**5FCL – 5-formyltetrahydrofolate cyclo-ligase, mitochondrial in Arabidopsis thaliana [Q8L539]**

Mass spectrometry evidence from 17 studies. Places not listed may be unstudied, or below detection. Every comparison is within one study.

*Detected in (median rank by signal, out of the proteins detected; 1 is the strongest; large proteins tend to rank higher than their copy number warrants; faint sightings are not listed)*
* root  #990 of 7800 (2 studies, 780 to 1200)
* cell suspension culture  #940 of 4800 (1 study)
* whole plant  #2200 of 4900 (3 studies, 2200 to 3100)
* cultured cells  #2000 of 3500 (3 studies, 1000 to 4100)
* seed  #3200 of 7800 (1 study)
* seedling  #2800 of 5800 (5 studies, 1600 to 3500)
* leaf  #2500 of 3700 (1 study)

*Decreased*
* pNHP1 line vs wild type, in leaves of 28-day-old Arabidopsis thaliana plants: 2.5x (n=3)
* pNHP2 line vs wild type, in leaves of 28-day-old Arabidopsis thaliana plants: 3.1x (n=3)